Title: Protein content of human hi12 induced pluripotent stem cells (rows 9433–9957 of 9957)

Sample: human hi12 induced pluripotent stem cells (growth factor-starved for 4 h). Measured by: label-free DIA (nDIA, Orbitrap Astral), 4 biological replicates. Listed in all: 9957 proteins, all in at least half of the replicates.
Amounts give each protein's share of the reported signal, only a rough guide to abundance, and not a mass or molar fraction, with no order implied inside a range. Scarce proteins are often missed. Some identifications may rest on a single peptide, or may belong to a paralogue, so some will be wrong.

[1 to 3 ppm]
ADAMTS7, A disintegrin and metalloproteinase with thrombospondin motifs 7
ADCY2, Adenylate cyclase type 2
AGT, Angiotensinogen
ALG14, UDP-N-acetylglucosamine transferase subunit ALG14
AMN1, Protein AMN1 homolog
ANKRD9, Ankyrin repeat domain-containing protein 9
ANO8, Anoctamin-8
AOX1, Aldehyde oxidase
APPBP2, Amyloid protein-binding protein 2
ARHGAP33, Rho GTPase-activating protein 33
ARV1, Protein ARV1
ASPHD1, Aspartate beta-hydroxylase domain-containing protein 1
ATG4A, Cysteine protease ATG4A
ATP2B2, Plasma membrane calcium-transporting ATPase 2
ATPSCKMT, ATP synthase subunit C lysine N-methyltransferase
B3GALNT1, UDP-GalNAc:beta-1,3-N-acetylgalactosaminyltransferase 1
B4GALNT3, Beta-1,4-N-acetylgalactosaminyltransferase 3
B4GALNT4, N-acetyl-beta-glucosaminyl-glycoprotein 4-beta-N-acetylgalactosaminyltransferase 1
BBS9, Protein PTHB1
BCL2L2, Bcl-2-like protein 2
BMP7, Bone morphogenetic protein 7
BMPR2, Bone morphogenetic protein receptor type-2
C12orf60, Uncharacterized protein C12orf60
C14orf93, Uncharacterized protein C14orf93
C1orf21, Uncharacterized protein C1orf21
C1orf94, Uncharacterized protein C1orf94
C2CD2L, Phospholipid transfer protein C2CD2L
C5orf34, Uncharacterized protein C5orf34
CARD8, Caspase recruitment domain-containing protein 8
CCDC57, Coiled-coil domain-containing protein 57
CCNE1, G1/S-specific cyclin-E1
CCNQ, Cyclin-Q
CHST3, Carbohydrate sulfotransferase 3
CHST7, Carbohydrate sulfotransferase 7
CLSTN3, Calsyntenin-3
CNIH1, Protein cornichon homolog 1
COL2A1, Collagen alpha-1(II) chain
COLEC12, Collectin-12
CPE, Carboxypeptidase E
CRB2, Protein crumbs homolog 2
CREB3L2, Cyclic AMP-responsive element-binding protein 3-like protein 2
CREBZF, CREB/ATF bZIP transcription factor
CRISPLD1, Cysteine-rich secretory protein LCCL domain-containing 1
CRY1, Cryptochrome-1
CTBS, Di-N-acetylchitobiase
CYP1A1, Cytochrome P450 1A1
DESI2, Deubiquitinase DESI2
DGKK, Diacylglycerol kinase kappa
DMTN, Dematin
DNAAF4, Dynein axonemal assembly factor 4
DNAJC6, Auxilin
DOC2A, Double C2-like domain-containing protein alpha
E2F8, Transcription factor E2F8
E4F1, Transcription factor E4F1
EEF2KMT, Protein-lysine N-methyltransferase EEF2KMT
EFR3B, Protein EFR3 homolog B
ELOVL6, Very long chain fatty acid elongase 6
ENTREP1, Endosomal transmembrane epsin interactor 1
EPHA4, Ephrin type-A receptor 4
ERCC6L2, DNA excision repair protein ERCC-6-like 2
ERVH48-1, Suppressyn
ETAA1, Ewing's tumor-associated antigen 1
F13A1, Coagulation factor XIII A chain
F2RL1, Proteinase-activated receptor 2
FA2H, Fatty acid 2-hydroxylase
FAM13A, Protein FAM13A
FAM161B, Protein FAM161B
FAM199X, Protein FAM199X
FAM20C, Extracellular serine/threonine protein kinase FAM20C
FAM219A, Protein FAM219A
FANCC, Fanconi anemia group C protein
FBXL5, F-box/LRR-repeat protein 5
FBXO10, F-box only protein 10
FCHSD2, F-BAR and double SH3 domains protein 2
FOXL2, Forkhead box protein L2
FUZ, Protein fuzzy homolog
GINM1, Glycoprotein integral membrane protein 1
GLB1L3, Beta-galactosidase-1-like protein 3
GLI3, Transcriptional activator GLI3
GLYCTK, Glycerate kinase
GMFG, Glia maturation factor gamma
GPX3, Glutathione peroxidase 3
GRID2, Glutamate receptor ionotropic, delta-2
GRM4, Metabotropic glutamate receptor 4
GTDC1, tRNA-queuosine alpha-mannosyltransferase
GUCD1, Protein GUCD1
H2BK1, Histone H2B type 2-K1
HCN4, Potassium/sodium hyperpolarization-activated cyclic nucleotide-gated channel 4
HDAC10, Polyamine deacetylase HDAC10
HECTD2, Probable E3 ubiquitin-protein ligase HECTD2
HINFP, Histone H4 transcription factor
HIPK2, Homeodomain-interacting protein kinase 2
HSPB6, Heat shock protein beta-6
HTD2, Hydroxyacyl-thioester dehydratase type 2, mitochondrial
IFT70B, Intraflagellar transport protein 70B
IGSF21, Immunoglobulin superfamily member 21
IMMP2L, Mitochondrial inner membrane protease subunit 2
INTU, Protein inturned
IRS4, Insulin receptor substrate 4
ITPRIPL1, Inositol 1,4,5-trisphosphate receptor-interacting protein-like 1
JDP2, Jun dimerization protein 2
KCTD18, BTB/POZ domain-containing protein KCTD18
KCTD7, BTB/POZ domain-containing protein KCTD7
KDELR3, ER lumen protein-retaining receptor 3
KLHL23, Kelch-like protein 23
KLHL24, Kelch-like protein 24
KLHL3, Kelch-like protein 3
KLKB1, Plasma kallikrein
LDOC1, Protein LDOC1
LIPT2, Octanoyl-[acyl-carrier-protein]:protein N-octanoyltransferase LIPT2, mitochondrial
LRRC3, Leucine-rich repeat-containing protein 3
LRRN2, Leucine-rich repeat neuronal protein 2
LUM, Lumican
LYSMD4, LysM and putative peptidoglycan-binding domain-containing protein 4
LZTS3, Leucine zipper putative tumor suppressor 3
MAST1, Microtubule-associated serine/threonine-protein kinase 1
MDM2, E3 ubiquitin-protein ligase Mdm2
MEGF10, Multiple epidermal growth factor-like domains protein 10
MEGF8, Multiple epidermal growth factor-like domains protein 8
MFAP3, Microfibril-associated glycoprotein 3
MFSD14A, Hippocampus abundant transcript 1 protein
MFSD2A, Sodium-dependent lysophosphatidylcholine symporter 1
MIGA2, Mitoguardin 2
MIIP, Migration and invasion-inhibitory protein
MIPOL1, Mirror-image polydactyly gene 1 protein
MLLT3, Protein AF-9
MPV17L, Mpv17-like protein
MRPL52, Large ribosomal subunit protein mL52
MSANTD3, Myb/SANT-like DNA-binding domain-containing protein 3
MTRF1, Peptide chain release factor 1, mitochondrial
MTRF1L, Peptide chain release factor 1-like, mitochondrial
NAA60, N-alpha-acetyltransferase 60
NDFIP2, NEDD4 family-interacting protein 2
NEK8, Serine/threonine-protein kinase Nek8
NFATC1, Nuclear factor of activated T-cells, cytoplasmic 1
NIPA2, Magnesium transporter NIPA2
NKX1-2, NK1 transcription factor-related protein 2
NLK, Serine/threonine-protein kinase NLK
NPTX2, Neuronal pentraxin-2
NR1H2, Oxysterols receptor LXR-beta
NRBP2, Nuclear receptor-binding protein 2
NRXN3, Neurexin-3
NSUN7, Putative methyltransferase NSUN7
NXPE3, NXPE family member 3
PAOX, Peroxisomal N(1)-acetyl-spermine/spermidine oxidase
PAQR8, Membrane progestin receptor beta
PCDHA4, Protocadherin alpha-4
PCDHB16, Protocadherin beta-16
PCDHGB5, Protocadherin gamma-B5
PCED1B, PC-esterase domain-containing protein 1B
PDZD2, PDZ domain-containing protein 2
PGBD1, PiggyBac transposable element-derived protein 1
PHF13, PHD finger protein 13
PLEKHA4, Pleckstrin homology domain-containing family A member 4
PLEKHB2, Pleckstrin homology domain-containing family B member 2
PLEKHG5, Pleckstrin homology domain-containing family G member 5
PLXNA3, Plexin-A3
PNRC1, Proline-rich nuclear receptor coactivator 1
POLM, DNA-directed DNA/RNA polymerase mu
PPP1R15B, Protein phosphatase 1 regulatory subunit 15B
PRR15, Proline-rich protein 15
PWP2, Periodic tryptophan protein 2 homolog
PXYLP1, 2-phosphoxylose phosphatase 1
QPCT, Glutaminyl-peptide cyclotransferase
RAPGEFL1, Rap guanine nucleotide exchange factor-like 1
REC8, Meiotic recombination protein REC8 homolog
RECK, Reversion-inducing cysteine-rich protein with Kazal motifs
RELL1, RELT-like protein 1
RETREG1, Reticulophagy regulator 1
REV1, DNA repair protein REV1
RGN, Regucalcin
RIMKLA, N-acetylaspartylglutamate synthase A
RMND5B, E3 ubiquitin-protein transferase RMND5B
RNF121, E3 ubiquitin ligase RNF121
RNLS, Renalase
RPRM, Protein reprimo
RTP1, Receptor-transporting protein 1
SCNN1A, Epithelial sodium channel subunit alpha
SDHAF1, Succinate dehydrogenase assembly factor 1, mitochondrial
SGCB, Beta-sarcoglycan
SH2B2, SH2B adapter protein 2
SH2D3C, SH2 domain-containing protein 3C
SHC3, SHC-transforming protein 3
SLC35F1, Solute carrier family 35 member F1
SLC4A8, Electroneutral sodium bicarbonate exchanger 1
SLFN12, Ribonuclease SLFN12
SLITRK4, SLIT and NTRK-like protein 4
SMPD1, Sphingomyelin phosphodiesterase
SNRNP25, U11/U12 small nuclear ribonucleoprotein 25 kDa protein
SOCS1, Suppressor of cytokine signaling 1
SOCS2, Suppressor of cytokine signaling 2
SOX11, Transcription factor SOX-11
SOX9, Transcription factor SOX-9
SPIDR, DNA repair-scaffolding protein
SRD5A3, Polyprenal reductase
SRGAP3, SLIT-ROBO Rho GTPase-activating protein 3
SS18L1, Calcium-responsive transactivator
STARD5, StAR-related lipid transfer protein 5
STK36, Serine/threonine-protein kinase 36
STRADB, STE20-related kinase adapter protein beta
SYNM, Synemin
TASP1, Threonine aspartase 1
TBCCD1, TBCC domain-containing protein 1
TCEAL1, Transcription elongation factor A protein-like 1
TCF7, Transcription factor 7
TEF, Thyrotroph embryonic factor
TEX261, Protein TEX261
TFCP2L1, Transcription factor CP2-like protein 1
TFPI, Tissue factor pathway inhibitor
TFPI2, Tissue factor pathway inhibitor 2
TLCD3A, TLC domain-containing protein 3A
TM2D1, TM2 domain-containing protein 1
TMEM143, Transmembrane protein 143
TMEM14B, Transmembrane protein 14B
TMEM184B, Transmembrane protein 184B
TMEM260, Protein O-mannosyl-transferase TMEM260
TMEM9B, Transmembrane protein 9B
TPGS2, Tubulin polyglutamylase complex subunit 2
TRAK1, Trafficking kinesin-binding protein 1
TRIM23, E3 ubiquitin-protein ligase TRIM23
TRIM35, E3 ubiquitin-protein ligase TRIM35
TRIM39, E3 ubiquitin-protein ligase TRIM39
TRMT2B, tRNA (uracil-5-)-methyltransferase homolog B
TSPAN7, Tetraspanin-7
TTLL5, Tubulin polyglutamylase TTLL5
TYSND1, Peroxisomal leader peptide-processing protease
UCMA, Unique cartilage matrix-associated protein
USP27X, Ubiquitin carboxyl-terminal hydrolase 27
USP35, Ubiquitin carboxyl-terminal hydrolase 35
WDR53, WD repeat-containing protein 53
WDR5B, WD repeat-containing protein 5B
WTIP, Wilms tumor protein 1-interacting protein
ZBTB25, Zinc finger and BTB domain-containing protein 25
ZBTB5, Zinc finger and BTB domain-containing protein 5
ZBTB7A, Zinc finger and BTB domain-containing protein 7A
ZFP14, Zinc finger protein 14 homolog
ZFP42, Zinc finger protein 42 homolog
ZFP64, Zinc finger protein 64
ZKSCAN2, Zinc finger protein with KRAB and SCAN domains 2
ZMYM5, Zinc finger MYM-type protein 5
ZNF12, Zinc finger protein 12
ZNF208, Zinc finger protein 208
ZNF274, Neurotrophin receptor-interacting factor homolog
ZNF28, Zinc finger protein 28
ZNF286A, Zinc finger protein 286A
ZNF317, Zinc finger protein 317
ZNF329, Zinc finger protein 329
ZNF35, Zinc finger protein 35
ZNF354A, Zinc finger protein 354A
ZNF354C, Zinc finger protein 354C
ZNF420, Zinc finger protein 420
ZNF426, Zinc finger protein 426
ZNF431, Zinc finger protein 431
ZNF445, Zinc finger protein 445
ZNF486, Zinc finger protein 486
ZNF493, Zinc finger protein 493
ZNF552, Zinc finger protein 552
ZNF564, Zinc finger protein 564
ZNF569, Zinc finger protein 569
ZNF57, Zinc finger protein 57
ZNF597, Zinc finger protein 597
ZNF614, Zinc finger protein 614
ZNF669, Zinc finger protein 669
ZNF710, Zinc finger protein 710
ZNF718, Zinc finger protein 718
ZNF721, Zinc finger protein 721
ZNF728, Zinc finger protein 728
ZNF776, Zinc finger protein 776
ZNF777, Zinc finger protein 777
ZNF85, Zinc finger protein 85
ZNF878, Zinc finger protein 878
ZNG1B, Zinc-regulated GTPase metalloprotein activator 1B
ZNHIT1, Zinc finger HIT domain-containing protein 1
ZSCAN31, Zinc finger and SCAN domain-containing protein 31

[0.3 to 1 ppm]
ABHD2, Monoacylglycerol lipase ABHD2
ACSBG1, Long-chain-fatty-acid--CoA ligase ACSBG1
ADAM23, Disintegrin and metalloproteinase domain-containing protein 23
ADAMTS19, A disintegrin and metalloproteinase with thrombospondin motifs 19
ADAT2, tRNA-specific adenosine deaminase 2
ADM, Pro-adrenomedullin
AFAP1L1, Actin filament-associated protein 1-like 1
AKAP5, A-kinase anchor protein 5
AMER1, APC membrane recruitment protein 1
AMH, Muellerian-inhibiting factor
ANKH, Mineralization regulator ANKH
ANKRD13B, Ankyrin repeat domain-containing protein 13B
ASPHD2, Aspartate beta-hydroxylase domain-containing protein 2
ATG4D, Cysteine protease ATG4D
ATMIN, ATM interactor
ATP7B, Copper-transporting ATPase 2
B9D1, B9 domain-containing protein 1
BCDIN3D, RNA 5'-monophosphate methyltransferase
BTBD17, BTB/POZ domain-containing protein 17
BTG1, Protein BTG1
C1orf74, UPF0739 protein C1orf74
CACNB1, Voltage-dependent L-type calcium channel subunit beta-1
CCDC149, Coiled-coil domain-containing protein 149
CCDC34, Coiled-coil domain-containing protein 34
CCSER2, Serine-rich coiled-coil domain-containing protein 2
CDKN3, Cyclin-dependent kinase inhibitor 3
CDON, Cell adhesion molecule-related/down-regulated by oncogenes
CELSR3, Cadherin EGF LAG seven-pass G-type receptor 3
CEP70, Centrosomal protein of 70 kDa
CHRNA10, Neuronal acetylcholine receptor subunit alpha-10
CHST11, Carbohydrate sulfotransferase 11
CITED2, Cbp/p300-interacting transactivator 2
COL21A1, Collagen alpha-1(XXI) chain
CRYBG2, Beta/gamma crystallin domain-containing protein 2
CSMD2, CUB and sushi domain-containing protein 2
CSRNP1, Cysteine/serine-rich nuclear protein 1
CTNND2, Catenin delta-2
DLGAP1, Disks large-associated protein 1
DNALI1, Axonemal dynein light intermediate polypeptide 1
DND1, Dead end protein homolog 1
DOCK3, Dedicator of cytokinesis protein 3
DPP10, Inactive dipeptidyl peptidase 10
DTX4, E3 ubiquitin-protein ligase DTX4
E2F7, Transcription factor E2F7
EGFL7, Epidermal growth factor-like protein 7
EHBP1L1, EH domain-binding protein 1-like protein 1
ELOF1, Transcription elongation factor 1 homolog
EOLA1, Protein EOLA1
EP400P1, Putative EP400-like protein
EPB41L4A, Band 4.1-like protein 4A
ERCC8, DNA excision repair protein ERCC-8
EXPH5, Exophilin-5
FAM110B, Protein FAM110B
FAM50B, Protein FAM50B
FBXL7, F-box/LRR-repeat protein 7
FSBP, Fibrinogen silencer-binding protein
FUT10, GDP-fucose protein O-fucosyltransferase 3
GAL3ST1, Galactosylceramide sulfotransferase
GLI1, Zinc finger protein GLI1
GOLGA7B, Golgin subfamily A member 7B
GRIA4, Glutamate receptor 4
GTF2H2C, General transcription factor IIH subunit 2-like protein
HEPACAM, Hepatic and glial cell adhesion molecule
HIF1A, Hypoxia-inducible factor 1-alpha
HTR1A, 5-hydroxytryptamine receptor 1A
IFFO2, Intermediate filament family orphan 2
INPP5E, Phosphatidylinositol polyphosphate 5-phosphatase type IV
INSIG2, Insulin-induced gene 2 protein
IQCC, IQ domain-containing protein C
IRAK3, Interleukin-1 receptor-associated kinase 3
JRK, Jerky protein homolog
KDM4F, Probable lysine-specific demethylase 4F
KLHL2, Kelch-like protein 2
KREMEN2, Kremen protein 2
KRT3, Keratin, type II cytoskeletal 3
LCOR, Ligand-dependent corepressor
LHX4, LIM/homeobox protein Lhx4
LIFR, Leukemia inhibitory factor receptor
LIN7B, Protein lin-7 homolog B
LIPT1, Lipoyl amidotransferase LIPT1, mitochondrial
LOC402624, C2H2-type domain-containing protein
LRP10, Low-density lipoprotein receptor-related protein 10
MAGEL2, MAGE-like protein 2
MDFI, MyoD family inhibitor
MFSD11, UNC93-like protein MFSD11
MFSD4B, Sodium-dependent glucose transporter 1
MMEL1, Membrane metallo-endopeptidase-like 1
MMP9, Matrix metalloproteinase-9
MPHOSPH9, M-phase phosphoprotein 9
MRPL36, Large ribosomal subunit protein bL36m
MSL3B, MSL complex subunit 3B
MVB12B, Multivesicular body subunit 12B
MYH2, Myosin-2
MYMX, Protein myomixer
MYO18B, Unconventional myosin-XVIIIb
NAIF1, Nuclear apoptosis-inducing factor 1
NAT8L, N-acetylaspartate synthetase
NEB, Nebulin
NEDD9, Enhancer of filamentation 1
NFIL3, Nuclear factor interleukin-3-regulated protein
NINJ1, Ninjurin-1
NLGN2, Neuroligin-2
NMB, Neuromedin-B
NMNAT2, Nicotinamide/nicotinic acid mononucleotide adenylyltransferase 2
NPR1, Atrial natriuretic peptide receptor 1
NPTXR, Neuronal pentraxin receptor
NUAK1, NUAK family SNF1-like kinase 1
OAZ2, Ornithine decarboxylase antizyme 2
ODC1, Ornithine decarboxylase
OLFM1, Noelin
OLFML2A, Olfactomedin-like protein 2A
OVOL2, Transcription factor Ovo-like 2
P2RX4, P2X purinoceptor 4
PABPC1L, Polyadenylate-binding protein 1-like
PARPBP, PCNA-interacting partner
PCBP4, Poly(rC)-binding protein 4
PCDHA10, Protocadherin alpha-10
PCNX1, Pecanex-like protein 1
PCP4L1, Purkinje cell protein 4-like protein 1
PDE1C, Dual specificity calcium/calmodulin-dependent 3',5'-cyclic nucleotide phosphodiesterase 1C
PEMT, Phosphatidylethanolamine N-methyltransferase
PGLYRP2, N-acetylmuramoyl-L-alanine amidase
PINK1, Serine/threonine-protein kinase PINK1, mitochondrial
PKIA, cAMP-dependent protein kinase inhibitor alpha
PKIB, cAMP-dependent protein kinase inhibitor beta
PLEKHH2, Pleckstrin homology domain-containing family H member 2
PNMA6A, Paraneoplastic antigen-like protein 6A
PODXL2, Podocalyxin-like protein 2
POLK, DNA polymerase kappa
PRRT3, Proline-rich transmembrane protein 3
PTCH1, Protein patched homolog 1
PTPDC1, Protein tyrosine phosphatase domain-containing protein 1
PTPN4, Tyrosine-protein phosphatase non-receptor type 4
RAD52, DNA repair protein RAD52 homolog
RASEF, Ras and EF-hand domain-containing protein
RASL12, Ras-like protein family member 12
REPS2, RalBP1-associated Eps domain-containing protein 2
REXO5, RNA exonuclease 5
RGPD2, RANBP2-like and GRIP domain-containing protein 2
RHOD, Rho-related GTP-binding protein RhoD
RHOQ, Rho-related GTP-binding protein RhoQ
RNF7, RING-box protein 2
ROBO2, Roundabout homolog 2
RWDD2A, RWD domain-containing protein 2A
RYR2, Ryanodine receptor 2
S100B, Protein S100-B
S1PR2, Sphingosine 1-phosphate receptor 2
SAMD8, Sphingomyelin synthase-related protein 1
SCUBE1, Signal peptide, CUB and EGF-like domain-containing protein 1
SFI1, Protein SFI1 homolog
SHROOM1, Protein Shroom1
SLC1A6, Excitatory amino acid transporter 4
SLC43A2, Large neutral amino acids transporter small subunit 4
SLF2, SMC5-SMC6 complex localization factor protein 2
SMO, Protein smoothened
SMOC2, SPARC-related modular calcium-binding protein 2
SPIN2B, Spindlin-2B
SPINK5, Serine protease inhibitor Kazal-type 5
SPRED1, Sprouty-related, EVH1 domain-containing protein 1
SPRY1, Protein sprouty homolog 1
SPRY3, Protein sprouty homolog 3
SSBP2, Single-stranded DNA-binding protein 2
SSBP4, Single-stranded DNA-binding protein 4
SSR2, Translocon-associated protein subunit beta
STOX1, Storkhead-box protein 1
SWT1, Transcriptional protein SWT1
SYDE2, Rho GTPase-activating protein SYDE2
SYNGAP1, Ras/Rap GTPase-activating protein SynGAP
TBC1D32, Protein broad-minded
TBKBP1, TANK-binding kinase 1-binding protein 1
TEAD2, Transcriptional enhancer factor TEF-4
THSD4, Thrombospondin type-1 domain-containing protein 4
TLNRD1, Talin rod domain-containing protein 1
TMOD1, Tropomodulin-1
TMOD2, Tropomodulin-2
TMTC4, Protein O-mannosyl-transferase TMTC4
TNKS2, Poly [ADP-ribose] polymerase tankyrase-2
TRIM45, E3 ubiquitin-protein ligase TRIM45
TRIM68, E3 ubiquitin-protein ligase TRIM68
TRMT44, Probable tRNA (uracil-O(2)-)-methyltransferase
TTC3, E3 ubiquitin-protein ligase TTC3
UNC5D, Netrin receptor UNC5D
USP31, Ubiquitin carboxyl-terminal hydrolase 31
USPL1, SUMO-specific isopeptidase USPL1
VWA3A, von Willebrand factor A domain-containing protein 3A
ZBTB46, Zinc finger and BTB domain-containing protein 46
ZDBF2, DBF4-type zinc finger-containing protein 2
ZDHHC8, Palmitoyltransferase ZDHHC8
ZFAT, Zinc finger protein ZFAT
ZFX, Zinc finger X-chromosomal protein
ZKSCAN5, Zinc finger protein with KRAB and SCAN domains 5
ZNF141, Zinc finger protein 141
ZNF16, Zinc finger protein 16
ZNF165, Zinc finger protein 165
ZNF18, Zinc finger protein 18
ZNF180, Zinc finger protein 180
ZNF19, Zinc finger protein 19
ZNF234, Zinc finger protein 234
ZNF235, Zinc finger protein 235
ZNF250, Zinc finger protein 250
ZNF254, Zinc finger protein 254
ZNF302, Zinc finger protein 302
ZNF331, Zinc finger protein 331
ZNF33B, Zinc finger protein 33B
ZNF341, Zinc finger protein 341
ZNF345, Zinc finger protein 345
ZNF354B, Zinc finger protein 354B
ZNF496, Zinc finger protein 496
ZNF548, Zinc finger protein 548
ZNF555, Zinc finger protein 555
ZNF573, Zinc finger protein 573
ZNF578, Zinc finger protein 578
ZNF607, Zinc finger protein 607
ZNF615, Zinc finger protein 615
ZNF653, Zinc finger protein 653
ZNF681, Zinc finger protein 681
ZNF730, Putative zinc finger protein 730
ZNF746, Zinc finger protein 746
ZNF77, Zinc finger protein 77
ZNF780A, Zinc finger protein 780A
ZNF785, Zinc finger protein 785
ZNF836, Zinc finger protein 836
ZSCAN30, Zinc finger and SCAN domain-containing protein 30
ZXDB, Zinc finger X-linked protein ZXDB

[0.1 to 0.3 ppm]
CABYR, Calcium-binding tyrosine phosphorylation-regulated protein
CBARP, Voltage-dependent calcium channel beta subunit-associated regulatory protein
CPN2, Carboxypeptidase N subunit 2
CPXM2, Inactive carboxypeptidase-like protein X2
DAGLA, Diacylglycerol lipase-alpha
ELF3, ETS-related transcription factor Elf-3
FBXW7, F-box/WD repeat-containing protein 7
HELQ, Helicase POLQ-like
MCOLN2, Mucolipin-2
MTURN, Maturin
NPDC1, Neural proliferation differentiation and control protein 1
PMS2CL, Protein PMS2CL
RXFP1, Relaxin receptor 1
SHBG, Sex hormone-binding globulin
SLC39A9, Zinc transporter ZIP9
SNAI3, Zinc finger protein SNAI3
SPOPL, Speckle-type POZ protein-like
TECPR1, Tectonin beta-propeller repeat-containing protein 1
THAP1, THAP domain-containing protein 1
ZC3H6, Zinc finger CCCH domain-containing protein 6
ZNF213, Zinc finger protein 213
ZNF319, Zinc finger protein 319
ZNF324, Zinc finger protein 324A
ZNF484, Zinc finger protein 484
ZSCAN20, Zinc finger and SCAN domain-containing protein 20
ZSCAN5A, Zinc finger and SCAN domain-containing protein 5A

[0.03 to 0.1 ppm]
FBXO36, F-box only protein 36